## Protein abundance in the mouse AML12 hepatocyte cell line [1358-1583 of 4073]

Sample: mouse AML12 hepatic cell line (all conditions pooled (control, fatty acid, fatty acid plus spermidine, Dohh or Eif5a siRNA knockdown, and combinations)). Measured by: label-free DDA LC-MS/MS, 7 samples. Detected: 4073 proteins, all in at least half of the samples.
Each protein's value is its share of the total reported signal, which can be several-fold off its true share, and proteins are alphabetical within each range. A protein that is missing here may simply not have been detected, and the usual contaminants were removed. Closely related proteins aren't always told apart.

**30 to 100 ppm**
{"Gene": "2200002D01Rik", "Name": "RIKEN cDNA 2200002D01 gene"}
{"Gene": "Aacs", "Name": "Acetoacetyl-CoA synthetase"}
{"Gene": "Adrm1", "Name": "RPN13_C domain-containing protein"}
{"Gene": "Ago2", "Name": "Protein argonaute-2"}
{"Gene": "Alad", "Name": "Delta-aminolevulinic acid dehydratase"}
{"Gene": "Ankfy1", "Name": "Ankyrin repeat and FYVE domain containing 1"}
{"Gene": "Anxa11", "Name": "Annexin A11"}
{"Gene": "Anxa6", "Name": "Annexin"}
{"Gene": "Ap1m1", "Name": "AP-1 complex subunit mu-1"}
{"Gene": "Arfip1", "Name": "Arfaptin-1"}
{"Gene": "Arhgef1", "Name": "Rho guanine nucleotide exchange factor 1"}
{"Gene": "Arhgef12", "Name": "Rho guanine nucleotide exchange factor 12"}
{"Gene": "Arl1", "Name": "ADP-ribosylation factor-like protein 1"}
{"Gene": "Arl3", "Name": "Uncharacterized protein"}
{"Gene": "Arl6ip5", "Name": "PRA1 family protein 3"}
{"Gene": "Arpin", "Name": "Arpin"}
{"Gene": "Atp6v1c1", "Name": "V-type proton ATPase subunit C 1"}
{"Gene": "Atp6v1g1", "Name": "V-type proton ATPase subunit G"}
{"Gene": "Atrx", "Name": "Transcriptional regulator ATRX"}
{"Gene": "Axl", "Name": "Tyrosine-protein kinase receptor UFO"}
{"Gene": "Baiap2l1", "Name": "BAR/IMD domain-containing adapter protein 2-like 1"}
{"Gene": "Bcas2", "Name": "Pre-mRNA-splicing factor SPF27"}
{"Gene": "Bin1", "Name": "Myc box-dependent-interacting protein 1"}
{"Gene": "Birc6", "Name": "UBC core domain-containing protein"}
{"Gene": "Btf3l4", "Name": "Transcription factor BTF3"}
{"Gene": "C3", "Name": "Complement C3"}
{"Gene": "Cask", "Name": "Peripheral plasma membrane protein CASK"}
{"Gene": "Cbx1", "Name": "Chromobox protein homolog 1"}
{"Gene": "Cd44", "Name": "CD44 antigen"}
{"Gene": "Cd63", "Name": "Tetraspanin"}
{"Gene": "Cdk4", "Name": "Cyclin-dependent kinase 4"}
{"Gene": "Cdk5", "Name": "Cyclin-dependent kinase 5"}
{"Gene": "Cgn", "Name": "Cingulin"}
{"Gene": "Chchd4", "Name": "Mitochondrial intermembrane space import and assembly protein 40"}
{"Gene": "Ckap5", "Name": "Cytoskeleton-associated protein 5"}
{"Gene": "Clptm1", "Name": "Putative lipid scramblase CLPTM1"}
{"Gene": "Cmbl", "Name": "Carboxymethylenebutenolidase homolog"}
{"Gene": "Copg2", "Name": "Coatomer subunit gamma-2"}
{"Gene": "Cops7a", "Name": "COP9 signalosome complex subunit 7a"}
{"Gene": "COX1", "Name": "Cytochrome c oxidase subunit 1"}
{"Gene": "Cpsf1", "Name": "Cleavage and polyadenylation specificity factor subunit 1"}
{"Gene": "Crat", "Name": "Carnitine O-acetyltransferase"}
{"Gene": "Crot", "Name": "Peroxisomal carnitine O-octanoyltransferase"}
{"Gene": "Csnk1a1", "Name": "Casein kinase I isoform alpha"}
{"Gene": "Csrp2", "Name": "Cysteine and glycine-rich protein 2"}
{"Gene": "Ctbp1", "Name": "C-terminal-binding protein 1"}
{"Gene": "Ctsl", "Name": "Procathepsin L"}
{"Gene": "Cul4b", "Name": "Cullin-4B"}
{"Gene": "Dbt", "Name": "Lipoamide acyltransferase component of branched-chain alpha-keto acid dehydrogenase complex, mitochondrial"}
{"Gene": "Dcaf8", "Name": "DDB1- and CUL4-associated factor 8"}
{"Gene": "Dctn3", "Name": "Dynactin subunit 3"}
{"Gene": "Ddx18", "Name": "ATP-dependent RNA helicase DDX18"}
{"Gene": "Dnajb11", "Name": "DnaJ homolog subfamily B member 11"}
{"Gene": "Dnajc5", "Name": "DnaJ homolog subfamily C member 5"}
{"Gene": "Dpy30", "Name": "Protein dpy-30 homolog"}
{"Gene": "Drg2", "Name": "Developmentally-regulated GTP-binding protein 2"}
{"Gene": "Dsg2", "Name": "Desmoglein-2"}
{"Gene": "Dynlrb1", "Name": "Dynein light chain roadblock"}
{"Gene": "Ebna1bp2", "Name": "Probable rRNA-processing protein EBP2"}
{"Gene": "Ecpas", "Name": "Proteasome adapter and scaffold protein ECM29"}
{"Gene": "Efl1", "Name": "Elongation factor-like GTPase 1"}
{"Gene": "Elp1", "Name": "Elongator complex protein 1"}
{"Gene": "Emc1", "Name": "ER membrane protein complex subunit 1"}
{"Gene": "Emd", "Name": "Emerin"}
{"Gene": "Eml4", "Name": "Echinoderm microtubule-associated protein-like 4"}
{"Gene": "Epdr1", "Name": "Mammalian ependymin-related protein 1"}
{"Gene": "Exosc6", "Name": "Exosome complex component MTR3"}
{"Gene": "Faf2", "Name": "FAS-associated factor 2"}
{"Gene": "Fam136a", "Name": "Protein FAM136A"}
{"Gene": "Fam91a1", "Name": "Skeletal muscle cells re-entry induced"}
{"Gene": "Farsb", "Name": "Phenylalanyl-tRNA synthetase beta subunit"}
{"Gene": "Fis1", "Name": "Mitochondrial fission 1 protein"}
{"Gene": "Gak", "Name": "Cyclin-G-associated kinase"}
{"Gene": "Gcat", "Name": "2-amino-3-ketobutyrate coenzyme A ligase, mitochondrial"}
{"Gene": "Get3", "Name": "ATPase GET3"}
{"Gene": "Gm10320", "Name": "Predicted pseudogene 10320"}
{"Gene": "Gna13", "Name": "Guanine nucleotide-binding protein subunit alpha-13"}
{"Gene": "Golm1", "Name": "Uncharacterized protein"}
{"Gene": "Gss", "Name": "Glutathione synthetase"}
{"Gene": "Hdac2", "Name": "Histone deacetylase 2"}
{"Gene": "Hexim1", "Name": "Protein HEXIM1"}
{"Gene": "Hnrnph2", "Name": "Heterogeneous nuclear ribonucleoprotein H2"}
{"Gene": "Hypk", "Name": "Huntingtin-interacting protein K"}
{"Gene": "Icam1", "Name": "Intercellular adhesion molecule 1"}
{"Gene": "Igf2bp1", "Name": "Insulin-like growth factor 2 mRNA-binding protein 1"}
{"Gene": "Ik", "Name": "Uncharacterized protein"}
{"Gene": "Ivd", "Name": "Isovaleryl-CoA dehydrogenase, mitochondrial"}
{"Gene": "Klc2", "Name": "Kinesin light chain"}
{"Gene": "Kpna2", "Name": "Importin subunit alpha"}
{"Gene": "Larp1", "Name": "La-related protein 1"}
{"Gene": "Letm1", "Name": "Mitochondrial proton/calcium exchanger protein"}
{"Gene": "Lsm2", "Name": "U6 snRNA-associated Sm-like protein LSm2"}
{"Gene": "Lypla2", "Name": "Acyl-protein thioesterase 2"}
{"Gene": "M6pr", "Name": "Cation-dependent mannose-6-phosphate receptor"}
{"Gene": "Macrod1", "Name": "ADP-ribose glycohydrolase MACROD1"}
{"Gene": "Man2b2", "Name": "Epididymis-specific alpha-mannosidase"}
{"Gene": "Mcat", "Name": "Malonyl-CoA-acyl carrier protein transacylase, mitochondrial"}
{"Gene": "Mccc1", "Name": "Methylcrotonoyl-CoA carboxylase subunit alpha, mitochondrial"}
{"Gene": "Mcts1", "Name": "Malignant T-cell-amplified sequence 1"}
{"Gene": "Metap2", "Name": "Methionine aminopeptidase 2"}
{"Gene": "Micu1", "Name": "Calcium uptake protein 1, mitochondrial"}
{"Gene": "Mob1b", "Name": "MOB kinase activator 1B"}
{"Gene": "Mrpl37", "Name": "Large ribosomal subunit protein mL37"}
{"Gene": "Mrto4", "Name": "Ribosome assembly factor mrt4"}
{"Gene": "Msh2", "Name": "DNA mismatch repair protein"}
{"Gene": "Msi2", "Name": "RNA-binding protein Musashi homolog 2"}
{"Gene": "Mt2", "Name": "Metallothionein-2"}
{"Gene": "Mtfr1l", "Name": "Mitochondrial fission regulator 1-like"}
{"Gene": "Myo5c", "Name": "Myosin VC"}
{"Gene": "Myrf", "Name": "Myelin regulatory factor"}
{"Gene": "Nampt", "Name": "Nicotinamide phosphoribosyltransferase"}
{"Gene": "Ndufa10", "Name": "NADH dehydrogenase [ubiquinone] 1 alpha subcomplex subunit 10, mitochondrial"}
{"Gene": "Ndufs3", "Name": "NADH dehydrogenase [ubiquinone] iron-sulfur protein 3, mitochondrial"}
{"Gene": "Ndufs6", "Name": "NADH dehydrogenase [ubiquinone] iron-sulfur protein 6, mitochondrial"}
{"Gene": "Nhp2", "Name": "H/ACA ribonucleoprotein complex subunit 2"}
{"Gene": "Nif3l1", "Name": "NIF3-like protein 1"}
{"Gene": "Nip7", "Name": "60S ribosome subunit biogenesis protein NIP7 homolog"}
{"Gene": "Nipsnap3b", "Name": "Protein NipSnap homolog 3B"}
{"Gene": "Nisch", "Name": "Nischarin"}
{"Gene": "Nit2", "Name": "Omega-amidase NIT2"}
{"Gene": "Nomo1", "Name": "BOS complex subunit NOMO1"}
{"Gene": "Nup153", "Name": "Nuclear pore complex protein Nup153"}
{"Gene": "Nup160", "Name": "Nuclear pore complex protein Nup160"}
{"Gene": "Nup54", "Name": "Nuclear pore complex protein Nup54"}
{"Gene": "Pabpc4", "Name": "Polyadenylate-binding protein"}
{"Gene": "Pak4", "Name": "Serine/threonine-protein kinase PAK 4"}
{"Gene": "Pcmt1", "Name": "Protein-L-isoaspartate O-methyltransferase"}
{"Gene": "Pdcd10", "Name": "Programmed cell death protein 10"}
{"Gene": "Pds5a", "Name": "Sister chromatid cohesion protein PDS5 homolog A"}
{"Gene": "Pfdn1", "Name": "Prefoldin 1"}
{"Gene": "Pfdn6", "Name": "Prefoldin subunit 6"}
{"Gene": "Pgp", "Name": "Glycerol-3-phosphate phosphatase"}
{"Gene": "Pitpnb", "Name": "Phosphatidylinositol transfer protein beta isoform"}
{"Gene": "Plpbp", "Name": "Pyridoxal phosphate homeostasis protein"}
{"Gene": "Plrg1", "Name": "Pleiotropic regulator 1"}
{"Gene": "Pnkp", "Name": "Bifunctional polynucleotide phosphatase/kinase"}
{"Gene": "Pnn", "Name": "Pinin"}
{"Gene": "Poldip3", "Name": "MKIAA1649 protein"}
{"Gene": "Polr2e", "Name": "DNA-directed RNA polymerases I, II, and III subunit RPABC1"}
{"Gene": "Ppip5k2", "Name": "Inositol hexakisphosphate and diphosphoinositol-pentakisphosphate kinase"}
{"Gene": "Ppp2r2a", "Name": "Serine/threonine-protein phosphatase 2A 55 kDa regulatory subunit B"}
{"Gene": "Ppp5c", "Name": "Serine/threonine-protein phosphatase 5"}
{"Gene": "Prdx4", "Name": "Peroxiredoxin-4"}
{"Gene": "Prkag1", "Name": "5'-AMP-activated protein kinase subunit gamma-1"}
{"Gene": "Prkar1a", "Name": "Uncharacterized protein"}
{"Gene": "Prkca", "Name": "Protein kinase C"}
{"Gene": "Prpf31", "Name": "U4/U6 small nuclear ribonucleoprotein Prp31"}
{"Gene": "Psmd9", "Name": "26S proteasome non-ATPase regulatory subunit 9"}
{"Gene": "Pspc1", "Name": "Paraspeckle component 1"}
{"Gene": "Psph", "Name": "Phosphoserine phosphatase"}
{"Gene": "Pter", "Name": "N-acetyltaurine hydrolase"}
{"Gene": "Pura", "Name": "Transcriptional activator protein Pur-alpha"}
{"Gene": "Pycr3", "Name": "Pyrroline-5-carboxylate reductase 3"}
{"Gene": "Qdpr", "Name": "Dihydropteridine reductase"}
{"Gene": "Rab10", "Name": "Uncharacterized protein"}
{"Gene": "Rab14", "Name": "Ras-related protein Rab-14"}
{"Gene": "Rab35", "Name": "Ras-related protein Rab-35"}
{"Gene": "Rab8a", "Name": "Uncharacterized protein"}
{"Gene": "Ralb", "Name": "Small monomeric GTPase"}
{"Gene": "Raver1", "Name": "Ribonucleoprotein, PTB-binding 1"}
{"Gene": "Rbm12", "Name": "RNA-binding protein 12"}
{"Gene": "Rbpms", "Name": "RNA-binding protein with multiple splicing"}
{"Gene": "Rbx1", "Name": "E3 ubiquitin-protein ligase RBX1"}
{"Gene": "Rcn2", "Name": "Uncharacterized protein"}
{"Gene": "Renbp", "Name": "N-acylglucosamine 2-epimerase"}
{"Gene": "Rhog", "Name": "Uncharacterized protein"}
{"Gene": "Rin1", "Name": "Ras and Rab interactor 1"}
{"Gene": "Rp2", "Name": "Protein XRP2"}
{"Gene": "Rpa3", "Name": "Replication protein A 14 kDa subunit"}
{"Gene": "S100a13", "Name": "Protein S100-A13"}
{"Gene": "Sap18", "Name": "18 kDa Sin3-associated polypeptide"}
{"Gene": "Sdhc", "Name": "Succinate dehydrogenase cytochrome b560 subunit, mitochondrial"}
{"Gene": "Sec11a", "Name": "Signal peptidase complex catalytic subunit SEC11"}
{"Gene": "Sec22b", "Name": "Vesicle-trafficking protein SEC22b"}
{"Gene": "Serbp1", "Name": "SERPINE1 mRNA-binding protein 1"}
{"Gene": "Sf3b5", "Name": "Splicing factor 3B subunit 5"}
{"Gene": "Sf3b6", "Name": "Splicing factor 3B subunit 6"}
{"Gene": "Sgta", "Name": "Small glutamine-rich tetratricopeptide repeat-containing protein alpha"}
{"Gene": "Sh3pxd2b", "Name": "SH3 and PX domain-containing protein 2B"}
{"Gene": "Slc6a6", "Name": "Sodium- and chloride-dependent taurine transporter"}
{"Gene": "Smarce1", "Name": "SWI/SNF-related matrix-associated actin-dependent regulator of chromatin subfamily E member 1"}
{"Gene": "Smc4", "Name": "Structural maintenance of chromosomes protein 4"}
{"Gene": "Smyd5", "Name": "Protein-lysine N-trimethyltransferase SMYD5"}
{"Gene": "Son", "Name": "Protein SON"}
{"Gene": "Sqstm1", "Name": "Sequestosome-1"}
{"Gene": "Srpra", "Name": "Signal recognition particle receptor subunit alpha"}
{"Gene": "Stat3", "Name": "Signal transducer and activator of transcription 3"}
{"Gene": "Stub1", "Name": "E3 ubiquitin-protein ligase CHIP"}
{"Gene": "Stxbp2", "Name": "Syntaxin-binding protein 2"}
{"Gene": "Sumo1", "Name": "Small ubiquitin-related modifier 1"}
{"Gene": "Sun2", "Name": "SUN domain-containing protein 2"}
{"Gene": "Svil", "Name": "Supervillin"}
{"Gene": "Tcof1", "Name": "Treacle protein"}
{"Gene": "Tfam", "Name": "Transcription factor A, mitochondrial"}
{"Gene": "Thoc5", "Name": "THO complex subunit 5 homolog"}
{"Gene": "Thumpd1", "Name": "THUMP domain-containing protein 1"}
{"Gene": "Tial1", "Name": "Nucleolysin TIAR"}
{"Gene": "Timm44", "Name": "Mitochondrial import inner membrane translocase subunit TIM44"}
{"Gene": "Tiprl", "Name": "TIP41-like protein"}
{"Gene": "Tm9sf2", "Name": "Transmembrane 9 superfamily member"}
{"Gene": "Tmem33", "Name": "Transmembrane protein 33"}
{"Gene": "Tnpo2", "Name": "Transportin-2"}
{"Gene": "Tomm22", "Name": "Mitochondrial import receptor subunit TOM22 homolog"}
{"Gene": "Tor1aip1", "Name": "Torsin-1A-interacting protein 1"}
{"Gene": "Tpd52", "Name": "Tumor protein D52"}
{"Gene": "Trip12", "Name": "E3 ubiquitin-protein ligase TRIP12"}
{"Gene": "Tsfm", "Name": "Elongation factor Ts, mitochondrial"}
{"Gene": "Tsnax", "Name": "Translin-associated protein X"}
{"Gene": "Ube2z", "Name": "Ubiquitin-conjugating enzyme E2 Z"}
{"Gene": "Ubtf", "Name": "Nucleolar transcription factor 1"}
{"Gene": "Ufc1", "Name": "Ubiquitin-fold modifier-conjugating enzyme 1"}
{"Gene": "Ugt1a6a", "Name": "UDP-glucuronosyltransferase"}
{"Gene": "Uqcrb", "Name": "Cytochrome b-c1 complex subunit 7"}
{"Gene": "Uqcrfs1", "Name": "Cytochrome b-c1 complex subunit Rieske, mitochondrial"}
{"Gene": "Utrn", "Name": "Utrophin"}
{"Gene": "Vnn1", "Name": "Pantetheinase"}
{"Gene": "Vps26a", "Name": "Vacuolar protein sorting-associated protein 26A"}
{"Gene": "Vps51", "Name": "Vacuolar protein sorting-associated protein 51 homolog"}
{"Gene": "Washc5", "Name": "WASH complex subunit 5"}
{"Gene": "Wdr18", "Name": "WD repeat-containing protein 18"}
{"Gene": "Wdr77", "Name": "Methylosome protein WDR77"}
{"Gene": "Xdh", "Name": "Xanthine dehydrogenase"}
{"Gene": "Ykt6", "Name": "Synaptobrevin homolog YKT6"}
{"Gene": "Zmpste24", "Name": "CAAX prenyl protease 1 homolog"}
{"Gene": "Znf207", "Name": "BUB3-interacting and GLEBS motif-containing protein ZNF207"}
{"Gene": "Znrd2", "Name": "Protein ZNRD2"}